## Amuc_0031, Nucleotidyl transferase domain-containing protein, Akkermansia muciniphila

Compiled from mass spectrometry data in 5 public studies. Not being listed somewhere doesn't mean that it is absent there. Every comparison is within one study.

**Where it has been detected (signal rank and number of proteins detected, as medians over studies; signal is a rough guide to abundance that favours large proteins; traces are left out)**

* cultured cells: rank 120 of 710 (3 studies, 64 to 180)
* feces (Mus musculus with Bacteroides caecimuris with Akkermansia muciniphila): rank 920 of 3900 (1 study)

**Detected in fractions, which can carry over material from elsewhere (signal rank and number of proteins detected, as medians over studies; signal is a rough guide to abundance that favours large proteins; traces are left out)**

* cultured cells, EV-free supernatant: rank 13 of 1000 (1 study)

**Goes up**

* added Akkermansia muciniphila vs Bacteroides caecimuris alone, in control mice — feces of gnotobiotic mice colonized with Bacteroides caecimuris — quantified only in wild type, +Akkermansia (n=6)
* added Akkermansia muciniphila vs Bacteroides caecimuris alone, in Hsp60-deleted mice — feces of gnotobiotic mice colonized with Bacteroides caecimuris — quantified only in Hsp60 deletion, +Akkermansia (n=6)

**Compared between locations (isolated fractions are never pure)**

* extracellular vesicles vs EV-free supernatant — secreted fractions of Akkermansia muciniphila culture medium — 53× lower (n=3)